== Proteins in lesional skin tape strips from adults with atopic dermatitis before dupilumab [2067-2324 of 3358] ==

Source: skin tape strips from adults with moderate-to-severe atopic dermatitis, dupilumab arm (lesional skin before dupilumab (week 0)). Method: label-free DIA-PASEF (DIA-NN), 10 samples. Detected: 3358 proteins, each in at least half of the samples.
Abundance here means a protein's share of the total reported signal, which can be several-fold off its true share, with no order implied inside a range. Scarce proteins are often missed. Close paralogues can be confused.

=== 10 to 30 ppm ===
• AAMP
• ACAA1
• ACADM
• ACAT1
• ACBD5
• ACOX3
• ACSL3
• ADI1
• ADSS2
• AFG2A
• AFM
• AIP
• AKR1B1
• ANPEP
• API5
• APOL1
• ARAF
• ARHGAP17
• ARL3
• ASCC2
• ASPH
• ATAD3A
• ATXN3
• BCAP29
• BICDL2
• BPI
• BSG
• C1R
• C4BPB
• CAD
• CAMK2G
• CARM1
• CASP1
• CASZ1
• CCDC186
• CD177
• CDK5RAP3
• CHKB
• CHMP3
• CNNM4
• CNTN1
• COG7
• COLGALT1
• COMMD10
• COPS4
• COPS7A
• COPS8
• CPN1
• CPN2
• CPSF7
• CPTP
• CRISPLD2
• CRK
• CTSZ
• DAPP1
• DCTN4
• DDX21
• DERL1
• DHX29
• DIS3
• DLAT
• DLD
• DLG1
• DNAJC7
• DPM3
• DTYMK
• DYNC1I2
• ECI1
• EDC4
• EEFSEC
• EEPD1
• EIF2B1
• EIF5
• ELMOD2
• ELOVL1
• EMC7
• ENAH
• ENPP6
• EPX
• ERGIC1
• ESYT2
• EXOC3
• EXOSC7
• F13A1
• FAM162A
• FBLN1
• FBP1
• FBXO3
• FBXO45
• FERMT1
• FHIP1A
• FMR1
• FRRS1
• FUS
• GAK
• GATD1
• GBF1
• GCLC
• GDA
• GK
• GLYR1
• GNL1
• GNPNAT1
• GRB2
• GRIPAP1
• GRK2
• GSK3B
• HBG1
• HELZ2
• HMGA1
• HPR
• HS1BP3
• HSDL2
• HSPBP1
• HTT
• IARS2
• IFFO2
• IGF2R
• IGHV3-64
• IGKV1-17
• IGLV3-10
• ITPA
• ITSN2
• JUNB
• KCTD11
• KRTDAP
• LCMT1
• LGALS1
• LNPK
• LUM
• MAP2K2
• MEAK7
• METAP1
• MFGE8
• MINK1
• MMADHC
• MOSPD2
• MPRIP
• MRE11
• MYO1B
• NCLN
• NDRG1
• NDUFA9
• NDUFB3
• NECAP2
• NEDD4
• NHERF1
• NHLRC2
• NIBAN1
• NIPSNAP1
• NPEPL1
• NPTN
• NQO2
• NUDCD1
• NUP155
• NXN
• ORMDL2
• OSBP
• PADI4
• PAWR
• PCBD1
• PDXDC1
• PELI1
• PFDN4
• PHLDB3
• PNPLA8
• PODXL
• POLR1C
• PPIL1
• PPME1
• PPP1R12A
• PPP2R1B
• PPP2R5A
• PRDM1
• PRKAR1A
• PRKCI
• PROM2
• PRPF6
• PRPSAP1
• PRRC1
• PSMD4
• PTGR1
• PTPN21
• PTPN23
• PTPN6
• RAB8B
• RABGAP1
• RAC2
• RAD50
• RALGAPB
• RBM4B/RBM4
• RCC1
• RDH11
• RECQL
• REL
• RHEB
• RHOG
• RIPK1
• RNMT
• RPS26
• SCRIB
• SDHA
• SEC16A
• SESN2
• SF3B2
• SF3B4
• SF3B6
• SHC1
• SHMT1
• SLC44A1
• SMARCC2
• SMOX
• SNF8
• SNRPA1
• SOWAHC
• SPTBN1
• SQLE
• SRP14
• SRSF9
• SSB
• STAM
• STRIP1
• STX7
• SUCLG2
• SUPT5H
• SVIL
• SWAP70
• SYK
• SYVN1
• TAOK3
• TARDBP
• TEX2
• THRAP3
• TIAL1
• TIMM13
• TIPRL
• TMPO
• TMPRSS13
• TMX3
• TNIP1
• TOMM70
• TOP2B
• TPMT
• TPR
• TRIP12
• TXNRD1
• UBA2
• UBE3C
• UEVLD
• USE1
• USP2
• VAPB
• VPS39
• VSIG8
• WASHC5
• WDFY2
• WDR13
• WNK1